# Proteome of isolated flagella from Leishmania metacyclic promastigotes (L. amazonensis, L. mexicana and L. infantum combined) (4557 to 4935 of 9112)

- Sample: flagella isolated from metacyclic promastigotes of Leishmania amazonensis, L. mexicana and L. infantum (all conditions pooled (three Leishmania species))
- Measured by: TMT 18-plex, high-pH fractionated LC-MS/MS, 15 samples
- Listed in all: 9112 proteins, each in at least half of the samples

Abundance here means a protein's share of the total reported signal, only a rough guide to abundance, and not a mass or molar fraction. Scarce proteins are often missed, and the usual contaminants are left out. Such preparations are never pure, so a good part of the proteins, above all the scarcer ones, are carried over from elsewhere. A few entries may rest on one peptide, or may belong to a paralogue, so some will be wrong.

| gene | protein | amount (ppm) |
| --- | --- | --- |
| LINF_260026100 | Hypothetical_protein_-_conserved | 21 |
| LMXM_34_4320 | Uncharacterized protein | 21 |
| LDBPK_312960 | Protein kinase, putative | 21 |
| PDEA | Phosphodiesterase | 21 |
| AAT22 | Putative amino acid permease | 21 |
| LMXM_19_0550 | Methionine aminopeptidase | 21 |
| CGC20_34910 | Chaperone protein DNAj, putative | 21 |
| LINF_210005200 | tRNA N(3)-methylcytidine methyltransferase | 21 |
| LMJF_35_2570 | Borealin N-terminal domain-containing protein | 21 |
| LMXM_28_2040 | Protein DPCD | 21 |
| LMXM_31_0640 | Putative phosphatase | 21 |
| GP63-3 | Leishmanolysin | 21 |
| LMXM_36_5160 | MI domain-containing protein | 21 |
| LMXM_33_1280 | Uncharacterized protein | 21 |
| LMXM_33_2250 | Uncharacterized protein | 21 |
| LMXM_27_2200 | Thioredoxin domain-containing protein | 21 |
| LdCL_360066900 | CUE domain-containing protein | 21 |
| LMXM_26_0880 | Putative 40S ribosomal protein S16 | 21 |
| LMXM_27_0410 | Putative heat shock protein DNAJ | 21 |
| LMXM_08_0260 | Uncharacterized protein | 21 |
| LtaPh_1304000 | HMG box domain-containing protein | 21 |
| LMXM_31_2430 | SAM-dependent MTase RsmB/NOP-type domain-containing protein | 21 |
| CGC20_29530 | Zinc_finger_protein_family_member_putative/GeneDB:LmjF.36.0730 | 21 |
| LINJ_28_1480 | Putative haloacid dehalogenase-like hydrolase | 21 |
| LMJF_36_3880 | Eukaryotic translation initiation factor 3 subunit I | 21 |
| LtaPh_9920801 | Leishmanolysin | 21 |
| LMXM_24_1780 | Fatty acid transporter protein-like protein | 21 |
| LMXM_25_1640 | KOW domain-containing protein | 21 |
| LMXM_05_0790 | Mitochondrial glycoprotein-like protein | 21 |
| LMJF_28_2700 | Uncharacterized protein | 21 |
| LMXM_33_3420 | hydroxyacylglutathione hydrolase | 21 |
| LMXM_25_0620 | DNA-directed RNA polymerase subunit beta | 21 |
| LINF_070012900 | HEAT-like_repeat_-_putative | 21 |
| LMXM_18_1560 | Uncharacterized protein | 21 |
| CGC21_18125 | N-ethylmaleimide reductase-like protein | 21 |
| LMJF_31_2600 | Calreticulin | 21 |
| H2A1-1 | Histone H2A | 21 |
| CUR178_02656 | Uncharacterized protein | 21 |
| LINF_360045700 | Mitogen_activated_kinase-like_protein | 21 |
| CGC20_6660 | C2H2 type zinc-finger (2 copies) family protein | 21 |
| LMXM_29_3190 | 3-hydroxy-3-methylglutaryl coenzyme A reductase | 21 |
| CGC20_33815 | Uncharacterized protein | 21 |
| LINJ_04_0260 | Large ribosomal subunit protein uL29m | 21 |
| LMXM_29_0780 | Mitochondrial oligo_U binding protein TBRGG1,putative | 21 |
| LMXM_19_1570 | ELMO domain-containing protein | 21 |
| LMXM_33_3860 | Small nuclear ribonucleoprotein Sm D3 | 21 |
| LMXM_31_3910 | Endoplasmic reticulum vesicle transporter C-terminal domain-containing protein | 21 |
| LMJF_05_1190 | DUF4456 domain-containing protein | 21 |
| LINF_060018200 | Hypothetical_protein_-_conserved | 21 |
| LtaPh_2410800 | Replication factor C, subunit 1, putative | 21 |
| LMXM_34_1160 | dolichyl-diphosphooligosaccharide--protein glycotransferase | 21 |
| LSCM1_03620 | Uncharacterized protein | 21 |
| LMXM_34_3140 | Kinase | 21 |
| LMXM_29_3110 | S-adenosylmethionine decarboxylase proenzyme | 21 |
| CGC20_3770 | BAR domain-containing protein | 21 |
| LSCM1_00250 | Methyltransferase | 21 |
| LMXM_28_1740 | SAM-dependent MTase RsmB/NOP-type domain-containing protein | 21 |
| CGC20_29015 | Succinate-semialdehyde dehydrogenase, mitochondrial | 21 |
| LMXM_21_0330 | Uncharacterized protein | 21 |
| LMXM_17_1060 | Hydrolase-like protein (Esterase-like protein) | 21 |
| CUR178_02400 | Kinteoplast poly(A) polymerase complex 1 subunit | 21 |
| LDHU3_35.0580 | Sperm-tail_PG-rich_repeat_putative/Pfam:PF07004 | 21 |
| LMXM_36_1770 | Uncharacterized protein | 21 |
| Q6Y8G8 | AP-3 complex subunit delta | 21 |
| LMXM_25_2095 | mRNA 5'-phosphatase | 21 |
| LBRM2904_32.4020 | Cyclin-dependent kinases regulatory subunit | 21 |
| LDHU3_31.1790 | Biotin/lipoate_protein_ligase-like_protein/GeneDB:LmjF.31.1070 | 20 |
| LdCL_330028900 | Mitogen-activated protein kinase, putative | 20 |
| LMXM_20_1510 | Non-specific serine/threonine protein kinase | 20 |
| LMXM_27_1090 | EXPERA domain-containing protein | 20 |
| GH5_07179 | EF-hand domain-containing protein | 20 |
| LINJ_36_0060 | Putative L-ribulokinase | 20 |
| CUR178_07208 | E3 ubiquitin-protein ligase | 20 |
| LMXM_21_1558 | Metaxin glutathione S-transferase domain-containing protein | 20 |
| CGC21_32720 | Kinesin-like protein | 20 |
| LMXM_27_1350 | PH domain-containing protein | 20 |
| CGC20_23030 | Hypothetical_protein_conserved | 20 |
| LBRM2904_32.1940 | Hypothetical_protein | 20 |
| LMXM_31_2020 | Putative cop-coated vesicle membrane protein p24 | 20 |
| LMXM_08_29_1370 | Putative RNA binding protein | 20 |
| LMXM_13_0720 | Oxidoreductase-like protein | 20 |
| LMXM_29_2630 | Putative replication factor C, subunit 2 | 20 |
| CGC20_37790 | Uncharacterized protein | 20 |
| LMXM_08_29_1210 | Uncharacterized protein | 20 |
| JIQ42_00983 | Adenosine deaminase domain-containing protein | 20 |
| LBRM_32_0470 | Probable eukaryotic initiation factor 4A | 20 |
| LDHU3_07.0160 | Mitochondrial_calcium_uptake_1_putative/GeneDB:Lm jF.07.0110 | 20 |
| LMXM_33_4000 | UfSP1/2/DUB catalytic domain-containing protein | 20 |
| LMXM_36_5660 | FAD dependent oxidoreductase domain-containing protein | 20 |
| LMXM_33_3980 | Nucleolar protein family a member-like protein | 20 |
| LMXM_01_0580 | Uncharacterized protein | 20 |
| LMJF_26_1850 | ELMO domain-containing protein | 20 |
| CGC21_5165 | non-specific serine/threonine protein kinase | 20 |
| LINJ_34_1120 | Uncharacterized protein | 20 |
| LMXM_31_2680 | VASt domain-containing protein | 20 |
| LINF_240005900 | Cap-specific mRNA (nucleoside-2'-O-)-methyltransferase | 20 |
| LdCL_120006400 | Cell division protein kinase, putative | 20 |
| LMXM_24_1880 | Putative cyclin 11 | 20 |
| LMXM_33_2850 | serine O-acetyltransferase | 20 |
| LMXM_11_0990 | Adaptin-related protein-like protein | 20 |
| CGC21_32615 | BRCT domain-containing protein | 20 |
| LMXM_33_0320 | START domain-containing protein | 20 |
| LINF_250016900 | Hypothetical_protein_-_conserved | 20 |
| LMXM_36_3440 | SNF7-like protein | 20 |
| LMXM_21_0735 | MICOS complex subunit MIC10 | 20 |
| CUR178_00328 | Thioredoxin domain-containing protein | 20 |
| LSCM4_01936 | 2-hydroxy-3-oxopropionate reductase | 20 |
| LINJ_30_3510 | Uncharacterized protein | 20 |
| JIQ42_00890 | Fe2OG dioxygenase domain-containing protein | 20 |
| LSCM4_04182 | Uncharacterized protein | 20 |
| CGC20_4790 | Cytosolic Fe-S cluster assembly factor NUBP2 homolog | 20 |
| GH5_04698 | Guanine nucleotide-binding protein subunit beta-like protein | 20 |
| LMXM_18_1240 | PIH1 N-terminal domain-containing protein | 20 |
| LMXM_08_0110 | Uncharacterized protein | 20 |
| CGC20_26635 | WD domain, G-beta repeat family protein | 20 |
| LMXM_24_2220 | AAA+ ATPase domain-containing protein | 20 |
| CGC20_5490 | Uncharacterized protein | 20 |
| LMXM_36_0500 | Putative DNAJ domain protein | 20 |
| LMXM_32_1790 | Histone-lysine N-methyltransferase, H3 lysine-79 specific | 20 |
| JIQ42_03473 | Uncharacterized protein | 20 |
| LMXM_03_0880 | Uncharacterized protein | 20 |
| LMXM_28_1360 | Haloacid dehalogenase-like hydrolase-like protein | 20 |
| LINJ_34_0370 | Putative eukaryotic translation initiation factor 5 | 20 |
| LMXM_17_0190 | adenylate cyclase | 20 |
| LMJF_35_4800 | AMP deaminase | 20 |
| LINJ_19_0210 | Putative polyprenyl synthase | 20 |
| LDHU3_04.0020 | Calcium-transporting ATPase | 20 |
| JIQ42_06592 | Methyl-accepting transducer domain-containing protein | 20 |
| LINJ_33_0290 | Uncharacterized protein | 20 |
| CGC20_6860 | Protein kinase domain family protein | 20 |
| LMXM_07_0630 | Calcium-transporting ATPase | 20 |
| LINF_120013100 | Promastigote_surface_antigen_38S | 20 |
| LMXM_13_1030 | Uncharacterized protein | 20 |
| LMXM_05_0060 | Major vault protein | 20 |
| LMXM_14_0625 | Zinc finger LSD1-type domain-containing protein | 20 |
| LINF_140011000 | Hypothetical_protein_-_conserved | 20 |
| CGC21_15140 | Uncharacterized protein | 20 |
| LMXM_07_0880 | Protein kinase domain-containing protein | 20 |
| LMXM_08_29_1310 | Putative carnitine/choline acetyltransferase | 20 |
| LtaPh_3023900 | sphinganine-1-phosphate aldolase | 20 |
| CGC20_2900 | Hypothetical_protein_conserved | 20 |
| LMXM_24_1540 | AP complex subunit sigma | 20 |
| LMXM_32_3010 | Uncharacterized protein | 20 |
| CGC21_4810 | Elongation of fatty acids protein | 20 |
| LMXM_34_3430 | Uncharacterized protein | 20 |
| LINJ_30_0650 | histidine--tRNA ligase | 20 |
| LMXM_08_29_0800 | Nucleoporin (NUP54/57) | 20 |
| CGC20_31385 | WD domain, G-beta repeat family protein | 20 |
| CGC20_26120 | Protein kinase domain family protein | 20 |
| LMXM_21_0055 | F-box domain-containing protein | 20 |
| JIQ42_06782 | Nodulin-like domain-containing protein | 20 |
| LSCM4_02442 | Uncharacterized protein | 20 |
| LMXM_31_3110 | OBG-type G domain-containing protein | 20 |
| LINJ_25_1990 | Uncharacterized protein | 20 |
| LMXM_33_1430 | Putative tyrosine phosphatase isoform | 20 |
| LMXM_20_1110 | Uncharacterized protein | 20 |
| CGC20_19125 | Hypothetical_protein_conserved | 20 |
| LMXM_26_1940 | Thioesterase-like protein | 20 |
| LINF_150021500 | Rab-GTPase-TBC_domain_containing_protein_-_putative | 20 |
| JIQ42_00301 | Guanine nucleotide-binding protein subunit beta-like protein | 20 |
| LMXM_16_1650 | Clu domain-containing protein | 20 |
| CGC20_9480 | Uncharacterized protein | 20 |
| CGC20_17570 | Hypothetical_protein_conserved | 20 |
| LMXM_21_1430 | 2-oxoisovalerate dehydrogenase subunit alpha | 20 |
| CUR178_04885 | Uncharacterized protein | 20 |
| LINJ_31_0310 | Kinesin-like protein | 20 |
| LMXM_26_1730 | Protein kinase domain-containing protein | 20 |
| LINJ_36_2600 | Putative acid phosphatase | 20 |
| LMXM_36_4070 | Serine/threonine-protein phosphatase PGAM5, mitochondrial | 20 |
| LMXM_29_1940 | Succinyl-CoA:3-ketoacid-coenzyme A transferase | 20 |
| LMXM_23_1430 | Palmitoyltransferase | 20 |
| LINJ_20_1130 | Uncharacterized protein | 20 |
| LMXM_26_0670 | Thioredoxin domain-containing protein | 20 |
| CUR178_04132 | U-box domain-containing protein | 20 |
| LMXM_33_0250 | Uncharacterized protein | 20 |
| LINF_260025900 | Protein_tyrosine_kinase /Protein_kinase_domain_containing_protein_-_putative | 20 |
| LSCM1_07457 | CHCH domain-containing protein | 20 |
| LMXM_21_0080 | Major facilitator superfamily (MFS) profile domain-containing protein | 19 |
| LMJF_10_1200 | Uncharacterized protein | 19 |
| LPMP_310210 | RNA processing protein, putative | 19 |
| Pxn2 | thioredoxin-dependent peroxiredoxin | 19 |
| LDBPK_312940 | Integral membrane protein | 19 |
| LMXM_19_0700 | Putative kinesin | 19 |
| CGC21_9315 | Protein kinase domain family protein | 19 |
| LMXM_24_0210 | Putative transcription elongation factor | 19 |
| LMJF_03_0430 | Putative 60S acidic ribosomal protein P2 | 19 |
| LMJF_20_0370 | Metallo-dependent phosphatase-like domain-containing protein | 19 |
| CGC20_1125 | Calcium-transporting ATPase | 19 |
| LSCM1_04466 | 2-(3-amino-3-carboxypropyl)histidine synthase subunit 1 | 19 |
| LMXM_02_0660 | Nop14-like family protein | 19 |
| LMXM_26_1210 | Putative aldo/keto reductase (Aldo/keto reductase family-like protein) | 19 |
| LMXM_09_0700 | Uncharacterized protein | 19 |
| LMJF_32_2340 | Putative cytochrome-b5 reductase | 19 |
| LMXM_30_1250 | Dynein heavy chain coiled coil stalk domain-containing protein | 19 |
| LMXM_07_0660 | Uncharacterized protein | 19 |
| CUR178_06707 | Uncharacterized protein | 19 |
| CGC20_18590 | Cytochrome c oxidase subunit I | 19 |
| LMJF_21_0170 | Uncharacterized protein | 19 |
| LMXM_22_1010 | UDP-galactose transporter | 19 |
| LdCL_240025100 | SPRY domain-containing protein | 19 |
| LdCL_300029200 | Zinc-finger protein, conserved | 19 |
| LPMP_311180 | Dynein heavy chain coiled coil stalk domain-containing protein | 19 |
| LINF_290006000 | C2_domain_in_Dock180_and_Zizimin_proteins_-_putative | 19 |
| LMXM_28_0450 | Putative ribonuclease II-like protein | 19 |
| CGC21_25485 | Trafficking protein Mon1 family protein | 19 |
| CGC21_26470 | C2 domain containing protein, putative | 19 |
| LBRM2904_15.0550 | Metalloprotease | 19 |
| LMXM_30_2980 | Serine/threonine-protein phosphatase 4 regulatory subunit 3-like central domain-containing protein | 19 |
| LMXM_36_2280 | Uncharacterized protein | 19 |
| LMXM_07_0620 | Uncharacterized protein | 19 |
| Q4JHM4 | Histone H4 | 19 |
| LMXM_09_1550 | Transmembrane protein | 19 |
| CGC20_3955 | Amastin surface glycofamily protein | 19 |
| LMXM_10_0800 | Uncharacterized protein | 19 |
| LMJF_35_4270 | Uncharacterized protein | 19 |
| LMXM_09_0790 | Transmembrane protein | 19 |
| LMXM_27_1940 | Protein kinase-like protein | 19 |
| LINJ_34_0660 | Uncharacterized protein | 19 |
| LdCL_080009600 | Uncharacterized protein | 19 |
| LtaPh_3014900 | Aminoacylase, putative | 19 |
| LMXM_33_0390 | Uncharacterized protein | 19 |
| LMXM_27_2480 | Pre-mRNA-processing factor 19 | 19 |
| GH5_06437 | Uncharacterized protein | 19 |
| LMXM_02_0250 | Uncharacterized protein | 19 |
| LINF_220021500 | Dephospho-CoA_kinase_-_putative | 19 |
| CGC20_24700 | START domain family protein | 19 |
| LMXM_28_2100 | Glycerophosphoryl diester phosphodiesterase,putative | 19 |
| LMXM_36_0150 | Fructose-6-phosphate2-kinase/fructose-2,6-bisph os phatase-likeprotein | 19 |
| ABCG2 | Putative ATP-binding cassette protein subfamily G, member 2 | 19 |
| CGC20_8025 | Uncharacterized protein | 19 |
| LMXM_23_0510 | Uncharacterized protein | 19 |
| LtaPh_3641300 | Uncharacterized protein | 19 |
| LtaPh_3028000 | Uncharacterized protein | 19 |
| LMXM_25_1060 | Microtubule-associated protein | 19 |
| LMXM_27_1160 | Retinoic acid induced 16-like protein | 19 |
| LMXM_04_1150 | Uncharacterized protein | 19 |
| LgM4147LRVhigh.19.00750.00220 | Proteasome regulatory non-ATP-ase subunit,putative | 19 |
| CGC20_8110 | Hypothetical_protein_conserved | 19 |
| LDBPK_130760 | Mitochondrial processing peptidase alpha subunit, putative | 19 |
| LMXM_07_1030 | Peptidyl-prolyl cis-trans isomerase | 19 |
| LINJ_24_0650 | Kinesin-like protein | 19 |
| LDBPK_261590 | Proline dehydrogenase | 19 |
| LINF_240028800 | Notchless_homolog_-_putative | 19 |
| LINF_360036200 | RNA helicase | 19 |
| CGC20_28120 | Cysteine synthase | 19 |
| LDHU3_32.3770 | Dynein axonemal assembly factor 4 | 19 |
| LINF_170007500 | adenylate cyclase | 19 |
| LDHU3_07.0460 | Hypothetical_protein_conserved | 19 |
| LINF_200011200 | MORN_repeat_-_putative | 19 |
| LdCL_210014100 | Protein kinase domain/Protein tyrosine kinase, putative | 19 |
| LMXM_29_2240 | Mitochondrial carrier protein | 19 |
| LMJF_04_0980 | SET domain-containing protein | 19 |
| CGC20_11050 | Hypothetical_protein_conserved | 19 |
| LINF_060017800 | Hypothetical_protein | 19 |
| LMXM_31_0210 | Histone chaperone RTT106/FACT complex subunit SPT16-like middle domain-containing protein | 19 |
| LMXM_33_1060 | Putative mitochondrial ATP-dependent zinc metallopeptidase (Metallo-peptidase, clan ma(E), family m41) | 19 |
| LMXM_33_3570 | Kinetoplast-associated protein-like protein | 19 |
| LMXM_27_2490 | Tubulin--tyrosine ligase | 19 |
| LMXM_28_0570 | Leishmanolysin | 19 |
| CGC20_11620 | Hypothetical_protein_conserved | 19 |
| LDHU3_04.0840 | Hypothetical_protein_conserved | 19 |
| LINJ_33_0780 | Uncharacterized protein | 19 |
| LMJF_18_1625 | Uncharacterized protein | 19 |
| CGC20_32945 | 2-oxoglutarate_dehydrogenase_subunit_putative/Gen eDB:LmjF.27.0880 | 19 |
| LMXM_28_0480 | Carbonic anhydrase-like protein | 19 |
| CGC21_36150 | BSD domain-containing protein | 19 |
| LMXM_23_0480 | Uncharacterized protein | 19 |
| LMXM_15_0730 | protein-histidine N-methyltransferase | 19 |
| LdCL_340033700 | Serine/threonine-protein phosphatase | 19 |
| JIQ42_05019 | AAA+ ATPase domain-containing protein | 19 |
| LMXM_36_5770 | Mechanosensitive ion channel | 19 |
| LMXM_16_1350 | DNA-directed RNA polymerase | 19 |
| LINF_150008200 | Ribonucleoprotein_p18_-_mitochondrial_precursor_-_putative | 19 |
| LDBPK_111080 | Palmitoyltransferase | 19 |
| LMXM_18_0230 | Putative 60S ribosomal protein L7 | 19 |
| CGC20_25005 | UDP-glucose:Glycoprotein Glucosyltransferase family protein | 19 |
| LdCL_310032100 | 3,2-trans-enoyl-CoA isomerase, mitochondrial, putative | 19 |
| LMXM_36_0130 | PUB domain-containing protein | 19 |
| LMXM_19_0790 | Signal recognition particle subunit SRP72 | 19 |
| H6V7A9 | Serine hydroxymethyltransferase | 19 |
| LMXM_07_0920 | Vacuolar membrane-associated protein Iml1 N-terminal domain-containing protein | 19 |
| LPMP_241630 | RNA methyltransferase, putative | 19 |
| LgM4147LRVhigh.08.00241.00080 | Putative inositol phosphosphingolipid phospholipase C-Like | 19 |
| LMJF_34_2980 | DM10 domain-containing protein | 19 |
| LINJ_20_1050 | Uncharacterized protein | 19 |
| LMXM_27_1220 | Uncharacterized protein | 18 |
| LINF_040014600 | Adenylate_kinase_-_putative | 18 |
| LMXM_05_0850 | C2HC/C3H-type domain-containing protein | 18 |
| LDBPK_110420 | Chromatin binding protein, putative | 18 |
| LINJ_35_4330 | Uncharacterized protein | 18 |
| LBRM2904_13.0420 | Tubulin alpha chain | 18 |
| LMXM_20_0930 | Transmembrane protein, conserved | 18 |
| LMXM_36_1070 | Putative ribosomal protein L24 | 18 |
| LMXM_14_1300 | Protein kinase domain-containing protein | 18 |
| LMXM_36_1060 | DDT domain-containing protein | 18 |
| CGC21_10980 | EGF-like domain-containing protein | 18 |
| LMXM_15_0560 | Uncharacterized protein | 18 |
| LPMP_205540 | Ribosomal RNA-processing protein 42 | 18 |
| LSCM1_05840 | Tubulin alpha chain | 18 |
| MPK8 | Putative mitogen-activated protein kinase 8 | 18 |
| LgM4147LRVhigh.16.00600.00100 | Uncharacterized protein | 18 |
| LMXM_33_0610 | Putative enoyl-[acyl-carrier-protein] reductase | 18 |
| LMXM_04_1220 | S phase cyclin A-associated protein in the endoplasmic reticulum N-terminal domain-containing protein | 18 |
| LMXM_29_1080 | Uncharacterized protein | 18 |
| LINJ_21_1280 | Putative kinesin | 18 |
| LMXM_15_1203 | 60S acidic ribosomal protein P2 | 18 |
| LMJF_36_6410 | CCDC81 HU domain-containing protein | 18 |
| A0A0R6Y3X5 | Putative alcohol dehydrogenase | 18 |
| LMXM_36_5260 | Putative adaptin | 18 |
| LMXM_02_0160 | Phosphoglycan beta 1,3 galactosyltransferase | 18 |
| LINF_200010800 | RWD_domain-containing_protein | 18 |
| LMXM_26_0620 | Putative 10 kDa heat shock protein | 18 |
| LMXM_20_0705 | Uncharacterized protein | 18 |
| LSCM1_05923 | leucine--tRNA ligase | 18 |
| LMXM_16_1190 | CSC1/OSCA1-like 7TM region domain-containing protein | 18 |
| LSCM1_06068 | Uncharacterized protein | 18 |
| JIQ42_00699 | Protein transport protein SEC23 | 18 |
| LMXM_32_0400 | Putative serine peptidase | 18 |
| LINF_260007800 | Hypothetical_protein_-_conserved | 18 |
| LMJF_36_0310 | Putative dolicholphosphate-mannose synthase | 18 |
| LMXM_34_4230 | SAC domain-containing protein | 18 |
| JIQ42_08486 | Uncharacterized protein | 18 |
| LMXM_08_29_2040 | Uncharacterized protein | 18 |
| LMXM_26_1820 | Uncharacterized protein | 18 |
| A0A0S1M2G9 | Endoplasmic reticulum vesicle transporter C-terminal domain-containing protein | 18 |
| CGC20_8865 | Autophagy-related protein | 18 |
| LMXM_22_1140 | Putative adaptor complex AP-1 medium subunit (Putative mu-adaptin 1) | 18 |
| CGC21_1950 | Phosphoinositide phospholipase C | 18 |
| LMXM_36_4330 | C2 domain-containing protein | 18 |
| LMXM_22_0450 | N-acetyltransferase domain-containing protein | 18 |
| LMXM_32_1570 | Ribulose-phosphate 3-epimerase | 18 |
| LSCM1_05799 | Guanine nucleotide-binding protein subunit beta-like protein | 18 |
| LMXM_08_29_2540 | SAM-dependent MTase RsmB/NOP-type domain-containing protein | 18 |
| LMJF_34_0930 | Uncharacterized protein | 18 |
| LMXM_27_0950 | Uncharacterized protein | 18 |
| LMXM_18_1050 | Protein kinase domain-containing protein | 18 |
| SPL | sphinganine-1-phosphate aldolase | 18 |
| GH5_01097 | Dynein light chain | 18 |
| CGC20_10240 | UDP-glucose 4-epimerase | 18 |
| CGC21_13515 | Endonuclease V family protein | 18 |
| PSA-12S | Soluble promastigote surface antigen PSA-12S | 18 |
| CGC20_21840 | Vps53-like, N-terminal family protein | 18 |
| CGC20_35265 | Hypothetical_protein_conserved | 18 |
| LBRM_26_1040 | Dynein heavy chain | 18 |
| LMXM_10_0170 | Putative nucleoside phosphatase | 18 |
| LMXM_05_1050 | Uncharacterized protein | 18 |
| LMXM_25_0120 | Electron transfer flavoprotein subunit beta | 18 |
| LINF_110012700 | ATPase ASNA1 homolog | 18 |
| LMXM_21_1569 | Uncharacterized protein | 18 |
| CGC21_32565 | ATP-grasp domain/D-ala D-ala ligase C-terminus/SET domain containing protein, putative | 18 |
| LMXM_27_1710 | Putative eukaryotic translation release factor | 18 |
| LMXM_31_2780 | Uncharacterized protein | 18 |
| LMJF_29_1870 | C2H2-type domain-containing protein | 18 |
| LBRM_17_0470 | Protein kinase domain-containing protein | 18 |
| LDBPK_090090 | RNA helicase | 18 |
| LMXM_32_0450 | HIG1 domain-containing protein | 18 |
| LSCM1_01293 | SAC3/GANP/THP3 conserved domain-containing protein | 18 |
| LMJF_25_1780 | ATP-grasp domain-containing protein | 18 |
| LMXM_08_29_2680 | Phosphodiesterase | 18 |
| LSCM1_00606 | Uncharacterized protein | 18 |
| LMXM_17_1050 | Hydrolase-like protein (Esterase-like protein) | 18 |
| LMXM_05_0540 | LSM domain-containing protein | 18 |
| LMXM_19_0010 | t-SNARE coiled-coil homology domain-containing protein | 18 |
| LMJF_36_2600 | Cyclin-e binding protein 1-like protein | 18 |
| RAD51 | DNA repair protein RAD51 homolog | 18 |
| CGC20_29490 | General transcription factor IIH subunit 4 | 18 |
| CUR178_08180 | UBC core domain-containing protein | 18 |
| CGC20_17150 | Hypothetical_protein_conserved | 18 |
| CGC21_24675 | Uncharacterized protein | 18 |
| A8QXT1 | Prolyl endopeptidase-like | 18 |
| LPMP_355890 | Pseudouridine synthase, putative | 18 |
| LINJ_27_2010 | Uncharacterized protein | 18 |
| LMXM_30_0330 | Putative amino acid transporter aATP11 | 18 |
| LMJF_28_0920 | Uncharacterized protein | 18 |
| LINJ_35_5380 | VLRF1 domain-containing protein | 18 |
| LdCL_300027300 | RBR-type E3 ubiquitin transferase | 18 |
| LMJF_35_4620 | Protein kinase domain-containing protein | 18 |
| LMXM_23_0280 | RING-type E3 ubiquitin transferase | 18 |
| LINJ_31_0810 | Putative c2 domain protein | 18 |